RIKEN cDNA 1810024B03 gene (1810024B03Rik), Mus musculus

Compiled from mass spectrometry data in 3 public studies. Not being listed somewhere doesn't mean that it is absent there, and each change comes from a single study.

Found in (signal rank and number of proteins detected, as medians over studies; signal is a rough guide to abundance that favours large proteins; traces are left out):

- forearm bone [rank 1500 of 6400 (1 study)]
- femur [rank 1600 of 6200 (1 study)]
- pelvis [rank 1700 of 6100 (1 study)]
- calvaria [rank 1500 of 4600 (1 study)]
- primary neurons [rank 3600 of 9200 (1 study)]
- mast cells [rank 3100 of 6600 (1 study)]